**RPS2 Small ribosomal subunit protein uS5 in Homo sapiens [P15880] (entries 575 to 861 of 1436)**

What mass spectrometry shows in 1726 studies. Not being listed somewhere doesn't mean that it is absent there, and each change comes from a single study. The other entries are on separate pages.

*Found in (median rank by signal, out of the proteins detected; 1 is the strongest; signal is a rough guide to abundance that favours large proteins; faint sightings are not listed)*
- 786-O cells: no. 170 of 1600 (3 studies, 37 to 180)
- patient-derived glioblastoma cells: no. 280 of 4100 (1 study)
- pancreatic tumor: no. 310 of 5100 (4 studies, 190 to 650)
- monocyte-derived mature dendritic cells (Homo sapiens with Human alphaherpesvirus 1): no. 270 of 3900 (1 study)
- skin tumor: no. 260 of 3500 (2 studies, 250 to 270)
- pancreatic stellate cells: no. 230 of 2600 (2 studies, 94 to 360)
- intestinal organoid monolayers (Homo sapiens with microbial community): no. 350 of 6300 (1 study)
- coronary artery endothelial cells: no. 280 of 3900 (4 studies, 90 to 560)
- KARPAS-45 cells: no. 260 of 3400 (1 study)
- mammary xenograft tumor (Homo sapiens with Mus musculus): no. 400 of 8100 (1 study)
- LOUCY cells: no. 270 of 3600 (1 study)
- NCI-H292 cells: no. 200 of 2000 (1 study)
- pancreatic ductal adenocarcinoma cells: no. 170 of 1400 (1 study)
- stem cell-derived cerebral organoids: no. 340 of 5600 (1 study)
- CD8+ T cells: no. 220 of 2400 (4 studies, 170 to 310)
- CuFi-5 cells: no. 280 of 3700 (1 study)
- HCT-15 cells: no. 350 of 5900 (2 studies, 140 to 570)
- bronchial epithelial cells (Homo sapiens with Severe acute respiratory syndrome-related coronavirus): no. 340 of 5400 (1 study)
- bronchial epithelial cells (Homo sapiens with Severe acute respiratory syndrome coronavirus 2): no. 340 of 5400 (1 study)
- articular cartilage: no. 290 of 3800 (2 studies, 250 to 330)
- primary hepatocytes: no. 320 of 4900 (3 studies, 320 to 420)
- neural stem cell spheroids: no. 240 of 2600 (1 study)
- SNU-387 cells: no. 370 of 6300 (2 studies, 200 to 540)
- adrenal gland: no. 370 of 6300 (3 studies, 230 to 1300)
- granulosa cells: no. 300 of 4000 (4 studies, 140 to 410)
- cardiac fibroblasts: no. 270 of 3200 (2 studies, 180 to 350)
- frontal lobe: no. 260 of 3000 (1 study)
- air-liquid interface bronchial epithelial cultures (Homo sapiens with Rhinovirus C): no. 210 of 1900 (1 study)
- endometrium: no. 300 of 4000 (1 study)
- mature monocyte-derived dendritic cells (Homo sapiens with human herpesvirus 1): no. 290 of 3800 (1 study)
- CD8+ T cell clones: no. 250 of 2800 (1 study)
- monocyte-derived mature dendritic cells: no. 300 of 3900 (1 study)
- mature monocyte-derived dendritic cells: no. 300 of 3800 (1 study)
- CFPAC-1 cells: no. 220 of 2200 (2 studies, 170 to 280)
- diffuse intrinsic pontine glioma cells: no. 250 of 2600 (1 study)
- Huh7 cells (Homo sapiens with Zika virus): no. 200 of 1800 (1 study)
- NUGC cells: no. 230 of 2200 (1 study)
- tonsil: no. 290 of 3600 (2 studies, 230 to 350)
- 92-1 cells: no. 260 of 2900 (1 study)
- WPMY-1 cells: no. 270 of 3100 (1 study)
- pleura: no. 360 of 5500 (1 study)
- naive B cells: no. 280 of 3300 (2 studies, 150 to 410)
- myotubes: no. 250 of 2500 (3 studies, 160 to 320)
- esophagus: no. 260 of 2800 (6 studies, 170 to 530)
- HFE cells: no. 200 of 1700 (1 study)
- MO3.13 cells: no. 210 of 1800 (4 studies, 74 to 440)
- RPTEC/TERT1 cells: no. 290 of 3300 (2 studies, 190 to 380)
- Huh7 cells (Homo sapiens with Dengue virus): no. 210 of 1800 (1 study)
- iPSC-derived microglia: no. 350 of 4800 (4 studies, 230 to 400)
- thymus: no. 280 of 3100 (1 study)
- patient-derived tumoroids: no. 410 of 6600 (1 study)
- 3D bone model: no. 290 of 3300 (1 study)
- jejunal enterocytes: no. 400 of 6200 (1 study)
- BT12 cells: no. 240 of 2400 (1 study)
- LNCaP-abl cells: no. 220 of 1900 (1 study)
- LN-229 cells: no. 220 of 2000 (2 studies, 100 to 350)
- LM2 cells: no. 430 of 7400 (1 study)
- colorectal tumor: no. 320 of 4000 (5 studies, 100 to 670)
- BPH1 cells: no. 200 of 1600 (1 study)
- HMC3 cells: no. 460 of 8100 (2 studies, 230 to 680)
- bile duct: no. 270 of 2800 (2 studies, 220 to 310)
- COR-L24 cells: no. 470 of 8500 (1 study)
- SiHa cells: no. 190 of 1400 (1 study)
- cortical neurons: no. 240 of 2200 (1 study)
- MDA-MB-436 cells: no. 210 of 1600 (1 study)
- prostate: no. 260 of 2500 (5 studies, 240 to 440)
- SCaBER cells: no. 380 of 5400 (1 study)
- lung: no. 290 of 3100 (11 studies, middle half 250 to 730)
- peripheral blood mononuclear cells: no. 400 of 5900 (5 studies, 270 to 1200)
- glioblastoma: no. 300 of 3400 (8 studies, middle half 230 to 490)
- HepaRG cells: no. 250 of 2200 (3 studies, 240 to 330)
- hESC-derived organoids: no. 440 of 7200 (1 study)
- aortic smooth muscle cells: no. 380 of 5300 (1 study)
- embryoid bodies: no. 450 of 7200 (1 study)
- meibomian gland carcinoma cells: no. 320 of 3800 (1 study)
- placental villi: no. 300 of 3200 (1 study)
- lentoid bodies: no. 500 of 8700 (1 study)
- UPMM3 cells: no. 310 of 3200 (1 study)
- metastatic tumor: no. 250 of 2100 (1 study)
- gastric tumor tissue immune cells: no. 220 of 1600 (1 study)
- hippocampal graft (Homo sapiens with Mus musculus): no. 480 of 7600 (1 study)
- HCC38 cells: no. 170 of 960 (1 study)
- endothelial cells: no. 280 of 2700 (2 studies, 180 to 390)
- pancreatic tumor epithelium: no. 310 of 3200 (1 study)
- amniotic fluid cells: no. 290 of 2700 (1 study)
- medulloblastoma: no. 490 of 7700 (2 studies, 180 to 790)
- differentiated SH-SY5Y cells: no. 200 of 1300 (1 study)
- thoracic aorta: no. 460 of 6800 (1 study)
- WaGa cells (Homo sapiens with Merkel cell polyomavirus): no. 360 of 4200 (1 study)
- hepatocytes: no. 340 of 3500 (7 studies, 250 to 380)
- proximal tubular epithelial cells: no. 450 of 6400 (1 study)
- lymphoblastoid cells: no. 340 of 3600 (2 studies, 220 to 460)
- ovary: no. 340 of 3600 (2 studies, 330 to 360)
- naive pluripotent stem cells: no. 380 of 4300 (1 study)
- pelvis bone marrow: no. 430 of 5500 (1 study)
- NCI-H929 cells: no. 530 of 8500 (1 study)
- vertebra bone marrow: no. 430 of 5400 (1 study)
- H1688 cells: no. 270 of 2200 (1 study)
- MSTO-211H spheroids: no. 110 of 360 (1 study)
- mature scar: no. 220 of 1400 (1 study)
- HCC1937 cells: no. 380 of 4100 (1 study)
- intestinal organoids: no. 200 of 1200 (2 studies, 100 to 310)
- UPMM2 cells: no. 320 of 3000 (1 study)
- skin mast cells: no. 320 of 2900 (1 study)
- brown adipocytes: no. 330 of 3100 (1 study)
- honeycomb cyst airway: no. 360 of 3500 (1 study)
- skeletal muscle myotubes: no. 360 of 3400 (2 studies, 340 to 370)
- SW1710 cells: no. 310 of 2500 (1 study)
- fibroblastic foci: no. 270 of 2000 (2 studies, 210 to 340)
- myospheres: no. 300 of 2500 (1 study)
- MDA-MB-415 cells: no. 390 of 4000 (1 study)
- myocardium: no. 330 of 2800 (1 study)
- liver: no. 420 of 4700 (20 studies, middle half 290 to 510)
- menstrual blood-derived mesenchymal stem cells: no. 220 of 1300 (1 study)
- bone marrow-derived mesenchymal stromal cells: no. 160 of 650 (1 study)
- BeWo b30 cells: no. 400 of 4000 (1 study)
- Patu-T cells: no. 330 of 2800 (1 study)
- hepatocyte spheroids: no. 350 of 3200 (3 studies, 310 to 380)
- monocytes: no. 340 of 2900 (4 studies, 180 to 380)
- lung airway cells: no. 240 of 1500 (1 study)
- glioblastoma stem cells: no. 340 of 2900 (2 studies, 200 to 480)
- skull: no. 410 of 4200 (2 studies, 230 to 590)
- circulating osteoprogenitor cells: no. 340 of 2900 (1 study)
- olfactory mucosa: no. 370 of 3300 (1 study)
- skeletal muscle organoids: no. 190 of 920 (1 study)
- B cells: no. 340 of 2900 (3 studies, 280 to 570)
- UPMD2 cells: no. 370 of 3200 (1 study)
- JJN-3 cells: no. 610 of 8400 (1 study)
- lung alveoli: no. 270 of 1700 (1 study)
- WM989-A6-G3 cells: no. 110 of 280 (1 study)
- synovial membrane: no. 560 of 7000 (1 study)
- germinal vesicle oocytes: no. 520 of 6000 (1 study)
- 3D intestinal model: no. 220 of 1100 (1 study)
- PEO1 cells: no. 540 of 6300 (1 study)
- urinary bladder: no. 380 of 3100 (2 studies, 360 to 390)
- peripheral blood leukocytes: no. 440 of 4100 (1 study)
- adipose tissue mast cells: no. 370 of 3000 (1 study)
- endometrial stromal cells: no. 250 of 1300 (1 study)
- intracellular in epithelial cells (Pseudomonas aeruginosa with Homo sapiens): no. 450 of 4200 (1 study)
- internal thoracic artery endothelial cells: no. 380 of 3000 (1 study)
- OCI-Ly1 cells: no. 620 of 7900 (1 study)
- NUGC-4 cells: no. 340 of 2300 (1 study)
- skull bone marrow: no. 470 of 4300 (1 study)
- retina: no. 450 of 4100 (2 studies, 450 to 460)
- monocyte-derived dendritic cells: no. 330 of 2100 (1 study)
- chronic lymphocytic leukemia cells: no. 450 of 3800 (3 studies, 110 to 1100)
- tubulointerstitium: no. 260 of 1300 (1 study)
- retinal pigment epithelium: no. 620 of 7100 (1 study)
- amnion: no. 340 of 2100 (1 study)
- gastric tumor tissue: no. 290 of 1500 (1 study)
- interventricular septum: no. 550 of 5400 (1 study)
- gingiva: no. 290 of 1400 (1 study)
- iPSC-derived cortical neurons: no. 560 of 5500 (2 studies, 230 to 890)
- induced hepatocytes: no. 580 of 5900 (1 study)
- tumor-associated macrophages: no. 520 of 4700 (2 studies, 190 to 850)
- anterior lens capsule: no. 570 of 5500 (1 study)
- epidermal keratinocytes: no. 420 of 2900 (3 studies, 170 to 440)
- striatum: no. 220 of 840 (1 study)
- sonicate fluid: no. 400 of 2700 (1 study)
- ileum: no. 460 of 3500 (1 study)
- stem cell-derived islets: no. 530 of 4700 (1 study)
- acute myeloid leukemia cells: no. 510 of 4300 (1 study)
- 1411H cells: no. 360 of 2100 (1 study)
- 3D intestinal model (Homo sapiens with Entamoeba histolytica): no. 280 of 1200 (1 study)
- glomeruli: no. 270 of 1200 (4 studies, 150 to 440)
- SNU-475 cells: no. 260 of 1000 (1 study)
- RD cells (Homo sapiens with Enterovirus A71): no. 410 of 2600 (1 study)
- monocyte-derived macrophages: no. 500 of 3900 (10 studies, middle half 360 to 870)
- olfactory bulb: no. 470 of 3300 (1 study)
- QH cells: no. 500 of 3500 (1 study)
- 451Lu cells: no. 530 of 4000 (1 study)
- dentate gyrus: no. 590 of 4900 (1 study)
- RC-K8 cells: no. 750 of 7800 (1 study)
- SW480 and SW620 cells: no. 520 of 3700 (1 study)
- choroid plexus organoids: no. 680 of 6300 (1 study)
- lateral ganglionic eminence: no. 240 of 770 (1 study)
- melanoma tumor: no. 450 of 2700 (1 study)
- synovial fibroblasts: no. 400 of 2200 (3 studies, 130 to 1100)
- VM-Cub-1 cells: no. 420 of 2400 (1 study)
- small intestine epithelium: no. 260 of 890 (1 study)
- medial ganglionic eminence: no. 240 of 760 (1 study)
- pancreatic β-like cell spheroids: no. 430 of 2400 (1 study)
- skin: no. 400 of 2000 (15 studies, middle half 340 to 480)
- meningioma: no. 410 of 2100 (1 study)
- high-grade glioma: no. 520 of 3500 (2 studies, 470 to 580)
- cerebellar white matter: no. 270 of 890 (1 study)
- glioblastoma tumor: no. 500 of 3100 (1 study)
- sensorimotor cortex: no. 510 of 3200 (1 study)
- spleen: no. 520 of 3200 (1 study)
- anus: no. 470 of 2600 (1 study)
- breast lobules: no. 280 of 900 (1 study)
- epithelium overlying fibroblastic foci: no. 470 of 2500 (1 study)
- colon mucosa: no. 580 of 3700 (4 studies, 250 to 1000)
- spinal cord: no. 270 of 820 (1 study)
- colon submucosa/wall: no. 520 of 3000 (1 study)
- cerebral cortex: no. 650 of 4600 (6 studies, 210 to 1400)
- metastatic pancreatic ductal adenocarcinoma tumor: no. 800 of 7000 (1 study)
- hepatic progenitor cells: no. 560 of 3400 (1 study)
- gastric tumor stroma: no. 380 of 1500 (1 study)
- Huh7 cells (Homo sapiens with Poliovirus): no. 400 of 1800 (1 study)
- umbilical cord blood: no. 450 of 2200 (1 study)
- middle temporal gyrus: no. 560 of 3200 (1 study)
- dorsal subventricular zone: no. 280 of 770 (1 study)
- blood: no. 580 of 3400 (1 study)
- carotid atherosclerotic plaque: no. 560 of 3000 (2 studies, 500 to 610)
- subplate: no. 290 of 830 (1 study)
- cultured breast cell line: no. 850 of 6900 (1 study)
- heart: no. 540 of 2800 (5 studies, 330 to 1100)
- lymph node: no. 460 of 2000 (1 study)
- uterine fluid: no. 510 of 2400 (1 study)
- heart left ventricle: no. 580 of 3100 (5 studies, 430 to 1000)
- skin-derived mast cells: no. 670 of 4100 (1 study)
- HCA2 fibroblasts: no. 470 of 2000 (1 study)
- intervertebral disc: no. 390 of 1400 (1 study)
- cultured adipocytes: no. 820 of 6000 (1 study)
- kidney tubulointerstitium: no. 880 of 6800 (1 study)
- nasal mucosa: no. 530 of 2400 (2 studies, 510 to 550)
- cartilage: no. 270 of 620 (1 study)
- breast: no. 520 of 2300 (6 studies, 240 to 660)
- lung fibroblasts on scaffold: no. 220 of 390 (1 study)
- B-ALL cells: no. 470 of 1800 (1 study)
- tumor interstitial fluid: no. 520 of 2200 (1 study)
- kidney tubules: no. 770 of 5000 (1 study)
- brain: no. 750 of 4500 (4 studies, 490 to 900)
- PeTa cells: no. 680 of 3700 (1 study)
- testis: no. 700 of 3900 (2 studies, 180 to 1200)
- subcutaneous adipose tissue: no. 710 of 3900 (3 studies, 660 to 2500)
- thyroid: no. 500 of 1900 (3 studies, 450 to 690)
- sperm: no. 650 of 3300 (8 studies, middle half 310 to 800)
- temporal cortex: no. 790 of 4800 (2 studies, 680 to 910)
- paraganglioma: no. 670 of 3500 (1 study)
- glomerulus: no. 490 of 1800 (4 studies, 250 to 690)
- alveolar type 2 epithelial cells: no. 590 of 2600 (1 study)
- small airway: no. 600 of 2600 (1 study)
- midbrain organoids: no. 770 of 4400 (2 studies, 180 to 1400)
- duodenum: no. 430 of 1300 (2 studies, 300 to 560)
- macrophages: no. 710 of 3600 (2 studies, 410 to 1000)
- EBC-1 cells: no. 840 of 5000 (2 studies, 240 to 1400)
- intestine: no. 580 of 2400 (2 studies, 150 to 1000)
- MCF7-TR cells: no. 430 of 1300 (1 study)
- dermis: no. 580 of 2300 (3 studies, 340 to 1100)
- mitral valve: no. 670 of 3000 (1 study)
- placenta: no. 490 of 1600 (3 studies, 410 to 640)
- 2-cell embryo: no. 980 of 6100 (1 study)
- hair shaft: no. 270 of 440 (2 studies, 250 to 280)
- visceral adipose tissue: no. 620 of 2400 (2 studies, 620 to 630)
- tear fluid: no. 670 of 2700 (6 studies, 450 to 1000)
- HEK293T cells (Homo sapiens with Human immunodeficiency virus 2): no. 370 of 820 (1 study)
- CHME3 cells: no. 800 of 3800 (1 study)
- blood neutrophils: no. 820 of 3800 (9 studies, middle half 750 to 900)
- SGBS preadipocytes: no. 670 of 2600 (1 study)
- sputum: no. 620 of 2200 (2 studies, 350 to 900)
- kidney cortex: no. 740 of 3100 (3 studies, 160 to 1100)
- pancreatic tumor stroma: no. 590 of 1900 (1 study)
- PANC-1 and stellate cell co-culture: no. 630 of 2200 (1 study)
- outer foreskin: no. 330 of 600 (1 study)
- sural nerve: no. 410 of 920 (1 study)
- cerebellum: no. 830 of 3700 (4 studies, 750 to 1400)
- inner foreskin: no. 330 of 580 (1 study)
- cervix: no. 290 of 460 (1 study)
- white matter: no. 770 of 3100 (4 studies, 520 to 1100)
- right atrial appendage: no. 880 of 3900 (1 study)
- upper respiratory tract swabs (Homo sapiens with Severe acute respiratory syndrome coronavirus 2): no. 500 of 1200 (1 study)
- appendix: no. 640 of 2000 (1 study)
- HFF cells infected with parasites (Toxoplasma gondii with Homo sapiens): no. 910 of 4000 (1 study)
- saliva (microbial community with Homo sapiens): no. 480 of 1100 (1 study)
- brainstem: no. 920 of 4000 (1 study)
- infrarenal aorta: no. 710 of 2300 (1 study)
- kidney: no. 770 of 2700 (10 studies, middle half 510 to 870)
- bone marrow stromal stem cells: no. 890 of 3700 (1 study)
- seminal vesicle: no. 630 of 1800 (1 study)
- urothelial tumoroids: no. 910 of 3800 (1 study)
- oocytes: no. 650 of 1900 (1 study)
- skeletal muscle: no. 690 of 2100 (16 studies, middle half 620 to 880)
- pancreatic cancer cell lines: no. 880 of 3500 (1 study)
- uterosacral ligament: no. 440 of 870 (1 study)
- SUIT-2.028 cells: no. 630 of 1700 (1 study)
- soleus muscle: no. 1000 of 4700 (2 studies, 770 to 1300)
- adipocytes: no. 930 of 3700 (2 studies, 470 to 1400)
- urine: no. 710 of 2100 (2 studies, 390 to 1000)
- left ventricle myocardium: no. 820 of 2800 (1 study)
- temporal artery: no. 1000 of 4200 (1 study)
- meninges: no. 820 of 2800 (2 studies, 670 to 960)
- mammary gland: no. 480 of 950 (1 study)
- neutrophils: no. 850 of 2900 (5 studies, 250 to 1700)
- temporal lobe: no. 970 of 3800 (1 study)
- medulla oblongata: no. 860 of 2900 (1 study)